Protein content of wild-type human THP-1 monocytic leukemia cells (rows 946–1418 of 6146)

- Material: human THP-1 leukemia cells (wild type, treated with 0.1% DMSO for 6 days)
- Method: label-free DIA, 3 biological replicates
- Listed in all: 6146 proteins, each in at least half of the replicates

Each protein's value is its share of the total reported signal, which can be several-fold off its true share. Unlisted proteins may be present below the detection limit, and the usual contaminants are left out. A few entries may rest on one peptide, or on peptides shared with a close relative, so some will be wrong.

EBP (3-beta-hydroxysteroid-Delta(8),Delta(7)-isomerase): 0.019%; DNAJB11 (DnaJ homolog subfamily B member 11): 0.019%; SMARCE1 (SWI/SNF-related matrix-associated actin-dependent regulator of chromatin subfamily E member 1): 0.019%; STAT1 (Signal transducer and activator of transcription 1-alpha/beta): 0.019%; CCDC47 (PAT complex subunit CCDC47): 0.019%; PLAUR (Urokinase plasminogen activator surface receptor): 0.019%; MAN2B1 (Lysosomal alpha-mannosidase): 0.019%; ADK (Adenosine kinase): 0.018%; FKBP5 (Peptidyl-prolyl cis-trans isomerase FKBP5): 0.018%; NAP1L4 (Nucleosome assembly protein 1-like 4): 0.018%; SCAMP3 (Secretory carrier-associated membrane protein 3): 0.018%; ACSL3 (Fatty acid CoA ligase Acsl3): 0.018%; CNDP2 (Cytosolic non-specific dipeptidase): 0.018%; SMNDC1 (Survival of motor neuron-related-splicing factor 30): 0.018%; VPS35 (Vacuolar protein sorting-associated protein 35): 0.018%.
RARS1 (Arginine--tRNA ligase, cytoplasmic): 0.018%; NCBP1 (Nuclear cap-binding protein subunit 1): 0.018%; IDH3B (Isocitrate dehydrogenase [NAD] subunit beta, mitochondrial): 0.018%; DYNLT1 (Dynein light chain Tctex-type 1): 0.018%; HCFC1 (Host cell factor 1): 0.018%; ATP5F1D (ATP synthase F(1) complex subunit delta, mitochondrial): 0.018%; COMT (Catechol O-methyltransferase): 0.018%; ITSN2 (Intersectin-2): 0.018%; TCOF1 (Treacle protein): 0.018%; MIX23 (Protein MIX23): 0.018%; ANLN (Anillin): 0.018%; PRMT5 (Protein arginine N-methyltransferase 5): 0.018%; RCC1 (Regulator of chromosome condensation): 0.018%; LMAN1 (Protein ERGIC-53): 0.018%; SUCLG1 (Succinate--CoA ligase [ADP/GDP-forming] subunit alpha, mitochondrial): 0.018%.
SATB1 (DNA-binding protein SATB1): 0.018%; TOMM70 (Mitochondrial import receptor subunit TOM70): 0.018%; ZFR (Zinc finger RNA-binding protein): 0.018%; DLST (Dihydrolipoyllysine-residue succinyltransferase component of 2-oxoglutarate dehydrogenase complex, mitochondrial): 0.018%; SEC62 (Translocation protein SEC62): 0.018%; U2SURP (U2 snRNP-associated SURP motif-containing protein): 0.018%; SPTBN1 (Spectrin beta chain, non-erythrocytic 1): 0.018%; PLD4 (5'-3' exonuclease PLD4): 0.018%; RBM25 (RNA-binding protein 25): 0.018%; SAE1 (SUMO-activating enzyme subunit 1): 0.018%; ABHD14B (Putative protein-lysine deacylase ABHD14B): 0.018%; NDUFS1 (NADH-ubiquinone oxidoreductase 75 kDa subunit, mitochondrial): 0.018%; GRPEL1 (GrpE protein homolog 1, mitochondrial): 0.018%; DNAJC8 (DnaJ homolog subfamily C member 8): 0.018%; NAPA (Alpha-soluble NSF attachment protein): 0.018%.
CHMP2A (Charged multivesicular body protein 2a): 0.018%; PSME3 (Proteasome activator complex subunit 3): 0.018%; ZRANB2 (Zinc finger Ran-binding domain-containing protein 2): 0.018%; COPS2 (COP9 signalosome complex subunit 2): 0.018%; NUP54 (Nucleoporin p54): 0.018%; H1-4 (Histone H1.4): 0.018%; NDUFB7 (NADH dehydrogenase [ubiquinone] 1 beta subcomplex subunit 7): 0.018%; PSMA7 (Proteasome subunit alpha type-7): 0.018%; CARM1 (Histone-arginine methyltransferase CARM1): 0.018%; ADNP (Activity-dependent neuroprotector homeobox protein): 0.018%; PABPN1 (Polyadenylate-binding protein 2): 0.018%; AIMP2 (Aminoacyl tRNA synthase complex-interacting multifunctional protein 2): 0.018%; OXCT1 (Succinyl-CoA:3-ketoacid coenzyme A transferase 1, mitochondrial): 0.018%; LSM6 (U6 snRNA-associated Sm-like protein LSm6): 0.018%; PAK2 (Serine/threonine-protein kinase PAK 2): 0.018%.
CARHSP1 (Calcium-regulated heat-stable protein 1): 0.018%; DCPS (m7GpppX diphosphatase): 0.018%; SAMM50 (Sorting and assembly machinery component 50 homolog): 0.018%; SNX6 (Sorting nexin-6): 0.018%; AIFM1 (Apoptosis-inducing factor 1, mitochondrial): 0.017%; XAB2 (Pre-mRNA-splicing factor SYF1): 0.017%; SMARCA5 (SWI/SNF-related matrix-associated actin-dependent regulator of chromatin subfamily A member 5): 0.017%; SLC3A2 (Amino acid transporter heavy chain SLC3A2): 0.017%; GLUD1 (Glutamate dehydrogenase 1, mitochondrial): 0.017%; IRF2BP2 (Interferon regulatory factor 2-binding protein 2): 0.017%; NDUFA7 (NADH dehydrogenase [ubiquinone] 1 alpha subcomplex subunit 7): 0.017%; TXNL1 (Thioredoxin-like protein 1): 0.017%; DNAJC10 (DnaJ homolog subfamily C member 10): 0.017%; ETFB (Electron transfer flavoprotein subunit beta): 0.017%; SRSF10 (Serine/arginine-rich splicing factor 10): 0.017%.
ABCD3 (ATP-binding cassette sub-family D member 3): 0.017%; SEPTIN2 (Septin-2): 0.017%; CAPRIN1 (Caprin-1): 0.017%; NDUFAF4 (NADH dehydrogenase [ubiquinone] 1 alpha subcomplex assembly factor 4): 0.017%; DYNC1I2 (Cytoplasmic dynein 1 intermediate chain 2): 0.017%; SSR4 (Translocon-associated protein subunit delta): 0.017%; KIF5B (Kinesin-1 heavy chain): 0.017%; UQCRQ (Cytochrome b-c1 complex subunit 8): 0.017%; SRP68 (Signal recognition particle subunit SRP68): 0.017%; STXBP2 (Syntaxin-binding protein 2): 0.017%; TCEA1 (Transcription elongation factor A protein 1): 0.017%; MTDH (Protein LYRIC): 0.017%; FH (Fumarate hydratase, mitochondrial): 0.017%; POP1 (Ribonucleases P/MRP protein subunit POP1): 0.017%; AAMDC (Mth938 domain-containing protein): 0.017%.
MESD (LRP chaperone MESD): 0.017%; RPL7L1 (Ribosomal protein uL30-like): 0.017%; ACADM (Medium-chain specific acyl-CoA dehydrogenase, mitochondrial): 0.017%; PGLS (6-phosphogluconolactonase): 0.017%; BPNT1 (3'(2'),5'-bisphosphate nucleotidase 1): 0.017%; STAT3 (Signal transducer and activator of transcription 3): 0.017%; SMARCD2 (SWI/SNF-related matrix-associated actin-dependent regulator of chromatin subfamily D member 2): 0.017%; MSH2 (DNA mismatch repair protein Msh2): 0.017%; UQCR10 (Cytochrome b-c1 complex subunit 9): 0.017%; MPO (Myeloperoxidase): 0.017%; GSS (Glutathione synthetase): 0.017%; BIN2 (Bridging integrator 2): 0.017%; CORO1B (Coronin-1B): 0.017%; BLVRA (Biliverdin reductase A): 0.017%; NANS (N-acetylneuraminate-9-phosphate synthase): 0.017%.
AP3B1 (AP-3 complex subunit beta-1): 0.017%; TXNRD1 (Thioredoxin reductase 1, cytoplasmic): 0.017%; TMEM33 (Transmembrane protein 33): 0.017%; SERF2 (Small EDRK-rich factor 2): 0.017%; SCAF11 (Protein SCAF11): 0.017%; MYO6 (Unconventional myosin-VI): 0.017%; SPRTN (DNA-dependent metalloprotease SPRTN): 0.017%, found in 2 of 3; AIP (AH receptor-interacting protein): 0.017%; CDC5L (Cell division cycle 5-like protein): 0.017%; ARHGEF2 (Rho guanine nucleotide exchange factor 2): 0.017%; SYNGR2 (Synaptogyrin-2): 0.017%; MAD2L1 (Mitotic spindle assembly checkpoint protein MAD2A): 0.017%; SLC1A5 (Neutral amino acid transporter B(0)): 0.017%; PQBP1 (Polyglutamine-binding protein 1): 0.017%; MARS1 (Methionine--tRNA ligase, cytoplasmic): 0.017%.
ERH (Enhancer of rudimentary homolog): 0.017%; TIPRL (TIP41-like protein): 0.017%; PRPF31 (U4/U6 small nuclear ribonucleoprotein Prp31): 0.017%; ATAD3B (ATPase family AAA domain-containing protein 3B): 0.017%; PAFAH1B1 (Platelet-activating factor acetylhydrolase IB subunit beta): 0.017%; WWC3 (Protein WWC3): 0.017%; ATOX1 (Copper transport protein ATOX1): 0.016%; ZNF428 (Zinc finger protein 428): 0.016%; CDK6 (Cyclin-dependent kinase 6): 0.016%; CYC1 (Cytochrome c1, heme protein, mitochondrial): 0.016%; ILK (Scaffold protein ILK): 0.016%; GFM1 (Elongation factor G, mitochondrial): 0.016%; TP53INP2 (Tumor protein p53-inducible nuclear protein 2): 0.016%; CYBA (Cytochrome b-245 light chain): 0.016%; POLR2A (DNA-directed RNA polymerase II subunit RPB1): 0.016%.
QKI (KH domain-containing RNA-binding protein QKI): 0.016%; LYAR (Cell growth-regulating nucleolar protein): 0.016%; RHOG (Rho-related GTP-binding protein RhoG): 0.016%; GSTM3 (Glutathione S-transferase Mu 3): 0.016%; PRPF3 (U4/U6 small nuclear ribonucleoprotein Prp3): 0.016%; RASSF2 (Ras association domain-containing protein 2): 0.016%; QDPR (Dihydropteridine reductase): 0.016%; HSD17B10 (3-hydroxyacyl-CoA dehydrogenase type-2): 0.016%; DFFA (DNA fragmentation factor subunit alpha): 0.016%; SNX2 (Sorting nexin-2): 0.016%; BRIX1 (Ribosome biogenesis protein BRX1 homolog): 0.016%; GTF2F2 (General transcription factor IIF subunit 2): 0.016%; VAT1L (Synaptic vesicle membrane protein VAT-1 homolog-like): 0.016%; NDUFB11 (NADH dehydrogenase [ubiquinone] 1 beta subcomplex subunit 11, mitochondrial): 0.016%; CPNE1 (Copine-1): 0.016%.
HK2 (Hexokinase-2): 0.016%; ERAP1 (Endoplasmic reticulum aminopeptidase 1): 0.016%; RAVER1 (Ribonucleoprotein PTB-binding 1): 0.016%; VPS4B (Vacuolar protein sorting-associated protein 4B): 0.016%; ACAD9 (Complex I assembly factor ACAD9, mitochondrial): 0.016%; PSMC2 (26S proteasome regulatory subunit 7): 0.016%; CES1P1 (Putative inactive carboxylesterase 4): 0.016%, found in 2 of 3; PLD3 (5'-3' exonuclease PLD3): 0.016%; PMPCA (Mitochondrial-processing peptidase subunit alpha): 0.016%; UPF1 (Regulator of nonsense transcripts 1): 0.016%; CNOT1 (CCR4-NOT transcription complex subunit 1): 0.016%; DIAPH1 (Protein diaphanous homolog 1): 0.016%; ALOX5AP (Arachidonate 5-lipoxygenase-activating protein): 0.016%; PSMB10 (Proteasome subunit beta type-10): 0.016%; ATP2A2 (Sarcoplasmic/endoplasmic reticulum calcium ATPase 2): 0.016%.
USO1 (General vesicular transport factor p115): 0.016%; ATXN2L (Ataxin-2-like protein): 0.016%; SMARCC2 (SWI/SNF complex subunit SMARCC2): 0.016%; PES1 (Pescadillo homolog): 0.016%; ANXA7 (Annexin A7): 0.016%; TMX3 (Protein disulfide-isomerase TMX3): 0.016%; RAB1A (Ras-related protein Rab-1A): 0.016%; RBPJ (Recombining binding protein suppressor of hairless): 0.016%; AKAP8L (A-kinase anchor protein 8-like): 0.016%; GORASP2 (Golgi reassembly-stacking protein 2): 0.016%; ADI1 (Acireductone dioxygenase): 0.016%; MAP4 (Microtubule-associated protein 4): 0.015%; IARS2 (Isoleucine--tRNA ligase, mitochondrial): 0.015%; LARS1 (Leucine--tRNA ligase, cytoplasmic): 0.015%; TOP2A (DNA topoisomerase 2-alpha): 0.015%.
LRRFIP1 (Leucine-rich repeat flightless-interacting protein 1): 0.015%; CSTF1 (Cleavage stimulation factor subunit 1): 0.015%; DNMT1 (DNA (cytosine-5)-methyltransferase 1): 0.015%; CBR1 (Carbonyl reductase [NADPH] 1): 0.015%; EPB41L2 (Band 4.1-like protein 2): 0.015%; POLR2B (DNA-directed RNA polymerase II subunit RPB2): 0.015%; CDC23 (Cell division cycle protein 23 homolog): 0.015%; ARL6IP1 (ADP-ribosylation factor-like protein 6-interacting protein 1): 0.015%; SAFB2 (Scaffold attachment factor B2): 0.015%; HLA-DRA (HLA class II histocompatibility antigen, DR alpha chain): 0.015%; CLUAP1 (Clusterin-associated protein 1): 0.015%, found in 2 of 3; IDI1 (Isopentenyl-diphosphate Delta-isomerase 1): 0.015%; CSNK2B (Casein kinase II subunit beta): 0.015%; CD74 (HLA class II histocompatibility antigen gamma chain): 0.015%; NAT10 (RNA cytidine acetyltransferase): 0.015%.
WIPF1 (WAS/WASL-interacting protein family member 1): 0.015%; CCAR1 (Cell division cycle and apoptosis regulator protein 1): 0.015%; HDGFL2 (Hepatoma-derived growth factor-related protein 2): 0.015%; SUPT4H1 (Transcription elongation factor SPT4): 0.015%; RAB8A (Ras-related protein Rab-8A): 0.015%; RFC4 (Replication factor C subunit 4): 0.015%; CAD (Multifunctional protein CAD): 0.015%; SRSF11 (Serine/arginine-rich splicing factor 11): 0.015%; PPIL3 (Peptidyl-prolyl cis-trans isomerase-like 3): 0.015%; SMCHD1 (Structural maintenance of chromosomes flexible hinge domain-containing protein 1): 0.015%; VPS29 (Vacuolar protein sorting-associated protein 29): 0.015%; GSTK1 (Glutathione S-transferase kappa 1): 0.015%; GNAI3 (Guanine nucleotide-binding protein G(i) subunit alpha-3): 0.015%; MYBBP1A (Myb-binding protein 1A): 0.015%; HLA-H (Putative HLA class I histocompatibility antigen, alpha chain H): 0.015%.
UBAP2L (Ubiquitin-associated protein 2-like): 0.015%; GRK2 (Beta-adrenergic receptor kinase 1): 0.015%; ERLIN1 (Erlin-1): 0.015%; NUP107 (Nuclear pore complex protein Nup107): 0.015%; PPP2CA (Serine/threonine-protein phosphatase 2A catalytic subunit alpha isoform): 0.015%; ATP6V1G1 (V-type proton ATPase subunit G 1): 0.015%; SLC2A5 (Solute carrier family 2, facilitated glucose transporter member 5): 0.015%; XRN2 (5'-3' exoribonuclease 2): 0.015%; DOCK2 (Dedicator of cytokinesis protein 2): 0.015%; ARHGEF6 (Rho guanine nucleotide exchange factor 6): 0.015%; TTC1 (Tetratricopeptide repeat protein 1): 0.015%; AK3 (GTP:AMP phosphotransferase AK3, mitochondrial): 0.015%; CPVL (Probable serine carboxypeptidase CPVL): 0.015%; QPRT (Nicotinate-nucleotide pyrophosphorylase [carboxylating]): 0.015%; TRMT10C (tRNA methyltransferase 10 homolog C): 0.015%.
CLPP (ATP-dependent Clp protease proteolytic subunit, mitochondrial): 0.015%; HDGF (Hepatoma-derived growth factor): 0.015%; XRCC1 (DNA repair protein XRCC1): 0.014%; MSH6 (DNA mismatch repair protein Msh6): 0.014%; CCDC6 (Coiled-coil domain-containing protein 6): 0.014%; TERF2IP (Telomeric repeat-binding factor 2-interacting protein 1): 0.014%; SLC2A1 (Solute carrier family 2, facilitated glucose transporter member 1): 0.014%; ACOT7 (Cytosolic acyl coenzyme A thioester hydrolase): 0.014%; DDX42 (ATP-dependent RNA helicase DDX42): 0.014%; PEPD (Xaa-Pro dipeptidase): 0.014%; VKORC1 (Vitamin K epoxide reductase complex subunit 1): 0.014%; NUMA1 (Nuclear mitotic apparatus protein 1): 0.014%; SPOCK1 (Testican-1): 0.014%, found in 2 of 3; LAP3 (Cytosol aminopeptidase): 0.014%; NIT2 (Omega-amidase NIT2): 0.014%.
RTCA (RNA 3'-terminal phosphate cyclase): 0.014%; SART3 (Spliceosome associated factor 3, U4/U6 recycling protein): 0.014%; SLC25A19 (Mitochondrial thiamine pyrophosphate carrier): 0.014%; FN3KRP (Ketosamine-3-kinase): 0.014%; BUD31 (Protein BUD31 homolog): 0.014%; TM9SF3 (Transmembrane 9 superfamily member 3): 0.014%; RFC3 (Replication factor C subunit 3): 0.014%; DDAH2 (Putative hydrolase DDAH2): 0.014%; ACACA (Acetyl-CoA carboxylase 1): 0.014%; VCL (Vinculin): 0.014%; EIF2B1 (Translation initiation factor eIF2B subunit alpha): 0.014%; NDUFV2 (NADH dehydrogenase [ubiquinone] flavoprotein 2, mitochondrial): 0.014%, found in 2 of 3; RPRD1B (Regulation of nuclear pre-mRNA domain-containing protein 1B): 0.014%; SCCPDH (Saccharopine dehydrogenase-like oxidoreductase): 0.014%; MRPS28 (Small ribosomal subunit protein bS1m): 0.014%.
SMAP (Small acidic protein): 0.014%; RAD21 (Double-strand-break repair protein rad21 homolog): 0.014%; SARS1 (Serine--tRNA ligase, cytoplasmic): 0.014%; CPSF7 (Cleavage and polyadenylation specificity factor subunit 7): 0.014%; MRPL22 (Large ribosomal subunit protein uL22m): 0.014%; PTK7 (Inactive tyrosine-protein kinase 7): 0.014%; PTPRC (Receptor-type tyrosine-protein phosphatase C): 0.014%; CC2D1B (Coiled-coil and C2 domain-containing protein 1B): 0.014%; GOT1 (Aspartate aminotransferase, cytoplasmic): 0.014%; COPS4 (COP9 signalosome complex subunit 4): 0.014%; RBM22 (Pre-mRNA-splicing factor RBM22): 0.014%; DNPEP (Aspartyl aminopeptidase): 0.014%; PRKAR1A (cAMP-dependent protein kinase type I-alpha regulatory subunit): 0.014%; WDR70 (WD repeat-containing protein 70): 0.014%; SYMPK (Symplekin): 0.014%.
UBA5 (Ubiquitin-like modifier-activating enzyme 5): 0.014%; RAB18 (Ras-related protein Rab-18): 0.014%; DNM1L (Dynamin-1-like protein): 0.014%; PTRH2 (Peptidyl-tRNA hydrolase 2, mitochondrial): 0.014%; FLII (Protein flightless-1 homolog): 0.014%; TBC1D15 (TBC1 domain family member 15): 0.014%; FKBP8 (Peptidyl-prolyl cis-trans isomerase FKBP8): 0.014%; ECI1 (Enoyl-CoA delta isomerase 1, mitochondrial): 0.014%; CAB39 (Calcium-binding protein 39): 0.014%; NDUFA9 (NADH dehydrogenase [ubiquinone] 1 alpha subcomplex subunit 9, mitochondrial): 0.014%; GATAD2A (Transcriptional repressor p66-alpha): 0.014%; OPA1 (Dynamin-like GTPase OPA1, mitochondrial): 0.014%; MAPK1 (Mitogen-activated protein kinase 1): 0.014%; ARAP1 (Arf-GAP with Rho-GAP domain, ANK repeat and PH domain-containing protein 1): 0.014%; STAG2 (Cohesin subunit SA-2): 0.014%.
NOC2L (Nucleolar complex protein 2 homolog): 0.013%; MAP2K2 (Dual specificity mitogen-activated protein kinase kinase 2): 0.013%; BAX (Apoptosis regulator BAX): 0.013%; ZC3HAV1L (Zinc finger CCCH-type antiviral protein 1-like): 0.013%; CDC16 (Cell division cycle protein 16 homolog): 0.013%; TFG (Protein TFG): 0.013%; CORO7 (Coronin-7): 0.013%; TIMM44 (Mitochondrial import inner membrane translocase subunit TIM44): 0.013%; PPID (Peptidyl-prolyl cis-trans isomerase D): 0.013%; MRPS18B (Small ribosomal subunit protein mS40): 0.013%; GM2A (Ganglioside GM2 activator): 0.013%; CBX1 (Chromobox protein homolog 1): 0.013%; HDDC2 (5'-deoxynucleotidase HDDC2): 0.013%; TNFAIP8 (Tumor necrosis factor alpha-induced protein 8): 0.013%; PRPS1 (Ribose-phosphate pyrophosphokinase 1): 0.013%.
ARHGAP17 (Rho GTPase-activating protein 17): 0.013%; NUP50 (Nuclear pore complex protein Nup50): 0.013%; SMC2 (Structural maintenance of chromosomes protein 2): 0.013%; IK (Protein Red): 0.013%; LETM1 (Mitochondrial proton/calcium exchanger protein): 0.013%; UBE2Z (Ubiquitin-conjugating enzyme E2 Z): 0.013%; NAXE (NAD(P)H-hydrate epimerase): 0.013%; POLA2 (DNA polymerase alpha subunit B): 0.013%; RCSD1 (CapZ-interacting protein): 0.013%; GNG5 (Guanine nucleotide-binding protein G(I)/G(S)/G(O) subunit gamma-5): 0.013%; SYK (Tyrosine-protein kinase SYK): 0.013%; DDOST (Dolichyl-diphosphooligosaccharide--protein glycosyltransferase 48 kDa subunit): 0.013%; DPP3 (Dipeptidyl peptidase 3): 0.013%; AP1M1 (AP-1 complex subunit mu-1): 0.013%; CRKL (Crk-like protein): 0.013%.
MARK4 (MAP/microtubule affinity-regulating kinase 4): 0.013%; CBFB (Core-binding factor subunit beta): 0.013%; DNAJC1 (DnaJ homolog subfamily C member 1): 0.013%; ANXA1 (Annexin A1): 0.013%; CNP (2',3'-cyclic-nucleotide 3'-phosphodiesterase): 0.013%; NDUFA4 (Cytochrome c oxidase subunit NDUFA4): 0.013%; LRPAP1 (Alpha-2-macroglobulin receptor-associated protein): 0.013%; GAA (Lysosomal alpha-glucosidase): 0.013%; IVD (Isovaleryl-CoA dehydrogenase, mitochondrial): 0.013%; NUDCD2 (NudC domain-containing protein 2): 0.013%; PDXK (Pyridoxal kinase): 0.013%; OCIAD1 (OCIA domain-containing protein 1): 0.013%; ALDH9A1 (4-trimethylaminobutyraldehyde dehydrogenase): 0.013%; DBR1 (Lariat debranching enzyme): 0.013%; NDUFB9 (NADH dehydrogenase [ubiquinone] 1 beta subcomplex subunit 9): 0.013%.
MTMR11 (Myotubularin-related protein 11): 0.013%, found in 2 of 3; PRPF40A (Pre-mRNA-processing factor 40 homolog A): 0.013%; RB1 (Retinoblastoma-associated protein): 0.013%; MRPS33 (Small ribosomal subunit protein mS33): 0.013%; POGZ (Pogo transposable element with ZNF domain): 0.013%; RNASE2 (Non-secretory ribonuclease): 0.013%; MT-ND4 (NADH-ubiquinone oxidoreductase chain 4): 0.013%; PSAT1 (Phosphoserine aminotransferase): 0.013%; XPO5 (Exportin-5): 0.013%; ACY3 (N-acyl-aromatic-L-amino acid amidohydrolase (carboxylate-forming)): 0.013%; PPP6C (Serine/threonine-protein phosphatase 6 catalytic subunit): 0.013%; PPM1B (Protein phosphatase 1B): 0.013%; DYNC1LI1 (Cytoplasmic dynein 1 light intermediate chain 1): 0.013%; CUL4A (Cullin-4A): 0.013%; TRIR (Telomerase RNA component interacting RNase): 0.013%.
ALDH16A1 (Aldehyde dehydrogenase family 16 member A1): 0.013%; ROMO1 (Reactive oxygen species modulator 1): 0.013%; PPME1 (Protein phosphatase methylesterase 1): 0.013%; DHX16 (Pre-mRNA-splicing factor ATP-dependent RNA helicase DHX16): 0.013%; AP2M1 (AP-2 complex subunit mu): 0.013%; SUPT5H (Transcription elongation factor SPT5): 0.013%; SORD (Sorbitol dehydrogenase): 0.012%; PANK4 (4'-phosphopantetheine phosphatase): 0.012%; SART1 (U4/U6.U5 tri-snRNP-associated protein 1): 0.012%; SOD2 (Superoxide dismutase [Mn], mitochondrial): 0.012%; RAB13 (Ras-related protein Rab-13): 0.012%; KRR1 (KRR1 small subunit processome component homolog): 0.012%; TMEM43 (Transmembrane protein 43): 0.012%; TM9SF4 (Transmembrane 9 superfamily member 4): 0.012%; TAOK3 (Serine/threonine-protein kinase TAO3): 0.012%.
ABI1 (Abl interactor 1): 0.012%; MAT2B (Methionine adenosyltransferase 2 subunit beta): 0.012%; UHRF1 (E3 ubiquitin-protein ligase UHRF1): 0.012%; GAS6 (Growth arrest-specific protein 6): 0.012%; HM13 (Signal peptide peptidase): 0.012%; RANBP3 (Ran-binding protein 3): 0.012%; BAZ1B (Tyrosine-protein kinase BAZ1B): 0.012%; KDM1A (Lysine-specific histone demethylase 1A): 0.012%; TBL1XR1 (F-box-like/WD repeat-containing protein TBL1XR1): 0.012%; FKBP3 (Peptidyl-prolyl cis-trans isomerase FKBP3): 0.012%; ATP13A1 (Endoplasmic reticulum transmembrane helix translocase): 0.012%; CYRIB (CYFIP-related Rac1 interactor B): 0.012%; TSFM (Elongation factor Ts, mitochondrial): 0.012%; PPAT (Amidophosphoribosyltransferase): 0.012%; RPSA (Small ribosomal subunit protein uS2): 0.012%.
POLR2E (DNA-directed RNA polymerases I, II, and III subunit RPABC1): 0.012%; RBP3 (Retinol-binding protein 3): 0.012%; SPINT2 (Kunitz-type protease inhibitor 2): 0.012%; NDUFB10 (NADH dehydrogenase [ubiquinone] 1 beta subcomplex subunit 10): 0.012%; MBNL1 (Muscleblind-like protein 1): 0.012%; PIK3CD (Phosphatidylinositol 4,5-bisphosphate 3-kinase catalytic subunit delta isoform): 0.012%; BLVRB (Flavin reductase (NADPH)): 0.012%; TOR1AIP1 (Torsin-1A-interacting protein 1): 0.012%; TAP2 (Antigen peptide transporter 2): 0.012%; CIAPIN1 (Anamorsin): 0.012%; RAB21 (Ras-related protein Rab-21): 0.012%; FBXL12 (F-box/LRR-repeat protein 12): 0.012%; CYBC1 (Cytochrome b-245 chaperone 1): 0.012%; TCERG1 (Transcription elongation regulator 1): 0.012%; NSUN2 (RNA cytosine C(5)-methyltransferase NSUN2): 0.012%.
CALU (Calumenin): 0.012%; CPT2 (Carnitine O-palmitoyltransferase 2, mitochondrial): 0.012%; DNAJC5 (DnaJ homolog subfamily C member 5): 0.012%; DDX50 (ATP-dependent RNA helicase DDX50): 0.012%; MAK16 (Protein MAK16 homolog): 0.012%; HEXA (Beta-hexosaminidase subunit alpha): 0.012%; APBB1IP (Amyloid beta A4 precursor protein-binding family B member 1-interacting protein): 0.012%; ACOX1 (Peroxisomal acyl-coenzyme A oxidase 1): 0.012%; LY75 (Lymphocyte antigen 75): 0.012%; WDFY1 (WD repeat and FYVE domain-containing protein 1): 0.012%; APMAP (Adipocyte plasma membrane-associated protein): 0.012%; VPS25 (Vacuolar protein-sorting-associated protein 25): 0.012%; PLCG2 (1-phosphatidylinositol 4,5-bisphosphate phosphodiesterase gamma-2): 0.012%; TPM4 (Tropomyosin alpha-4 chain): 0.012%; GSPT1 (Eukaryotic peptide chain release factor GTP-binding subunit ERF3A): 0.012%.
PPIE (Peptidyl-prolyl cis-trans isomerase E): 0.012%; GMFB (Glia maturation factor beta): 0.012%; PTPA (Serine/threonine-protein phosphatase 2A activator): 0.012%; LTA4H (Leukotriene A-4 hydrolase): 0.012%; RAD50 (DNA repair protein RAD50): 0.012%; AGPAT5 (1-acyl-sn-glycerol-3-phosphate acyltransferase epsilon): 0.012%; RBM17 (Splicing factor 45): 0.012%; CSTF3 (Cleavage stimulation factor subunit 3): 0.012%; SPCS2 (Signal peptidase complex subunit 2): 0.012%; NIPSNAP2 (Protein NipSnap homolog 2): 0.012%; RAB35 (Ras-related protein Rab-35): 0.012%; PRRC1 (Protein PRRC1): 0.012%; LYPLA1 (Acyl-protein thioesterase 1): 0.012%; DPM3 (Dolichol-phosphate mannosyltransferase subunit 3): 0.012%; OGDH (2-oxoglutarate dehydrogenase complex component E1): 0.012%.
GREB1 (Protein GREB1): 0.012%, found in 2 of 3; DOCK8 (Dedicator of cytokinesis protein 8): 0.012%; FDFT1 (Squalene synthase): 0.012%; SPARC (SPARC): 0.012%; ATG7 (Ubiquitin-like modifier-activating enzyme ATG7): 0.012%; PDCL3 (Phosducin-like protein 3): 0.012%; MCCC2 (Methylcrotonoyl-CoA carboxylase beta chain, mitochondrial): 0.012%; PM20D2 (Xaa-Arg dipeptidase): 0.012%; TP53RK (EKC/KEOPS complex subunit TP53RK): 0.012%; CHORDC1 (Cysteine and histidine-rich domain-containing protein 1): 0.012%; ERGIC3 (Endoplasmic reticulum-Golgi intermediate compartment protein 3): 0.012%; RCN1 (Reticulocalbin-1): 0.012%; POLDIP3 (Polymerase delta-interacting protein 3): 0.012%; CARS1 (Cysteine--tRNA ligase, cytoplasmic): 0.012%; PRKAR2A (cAMP-dependent protein kinase type II-alpha regulatory subunit): 0.012%.
LILRA2 (Leukocyte immunoglobulin-like receptor subfamily A member 2): 0.011%; CASP1 (Caspase-1): 0.011%; BYSL (Bystin): 0.011%; WAPL (Wings apart-like protein homolog): 0.011%; ARID2 (AT-rich interactive domain-containing protein 2): 0.011%; CNN3 (Calponin-3): 0.011%; MAPK14 (Mitogen-activated protein kinase 14): 0.011%; RDH11 (Retinol dehydrogenase 11): 0.011%; SLTM (SAFB-like transcription modulator): 0.011%; RFT1 (Man(5)GlcNAc(2)-PP-dolichol translocation protein RFT1): 0.011%; NOL6 (Nucleolar protein 6): 0.011%; TNFAIP2 (Tumor necrosis factor alpha-induced protein 2): 0.011%; BAG2 (BAG family molecular chaperone regulator 2): 0.011%; GNPAT (Dihydroxyacetone phosphate acyltransferase): 0.011%; USP39 (Ubiquitin carboxyl-terminal hydrolase 39): 0.011%.
NSFL1C (NSFL1 cofactor p47): 0.011%; CMSS1 (Protein CMSS1): 0.011%; CPPED1 (Serine/threonine-protein phosphatase CPPED1): 0.011%; CAPZA2 (F-actin-capping protein subunit alpha-2): 0.011%; ATL3 (Atlastin-3): 0.011%; COPS7B (COP9 signalosome complex subunit 7b): 0.011%; RAB3GAP2 (Rab3 GTPase-activating protein non-catalytic subunit): 0.011%; PLPBP (Pyridoxal phosphate homeostasis protein): 0.011%; ITGA4 (Integrin alpha-4): 0.011%; TST (Thiosulfate sulfurtransferase): 0.011%; ERLIN2 (Erlin-2): 0.011%; TRMT112 (Multifunctional methyltransferase subunit TRM112-like protein): 0.011%; NCAPD2 (Condensin complex subunit 1): 0.011%; WDR82 (WD repeat-containing protein 82): 0.011%; CLTA (Clathrin light chain A): 0.011%.
IST1 (IST1 homolog): 0.011%; EBNA1BP2 (Probable rRNA-processing protein EBP2): 0.011%; ATP5IF1 (ATPase inhibitor, mitochondrial): 0.011%; SEC11A (Signal peptidase complex catalytic subunit SEC11A): 0.011%; RECQL (ATP-dependent DNA helicase Q1): 0.011%; MRPS14 (Small ribosomal subunit protein uS14m): 0.011%; NDUFAF3 (NADH dehydrogenase [ubiquinone] 1 alpha subcomplex assembly factor 3): 0.011%; HMGN2 (Non-histone chromosomal protein HMG-17): 0.011%.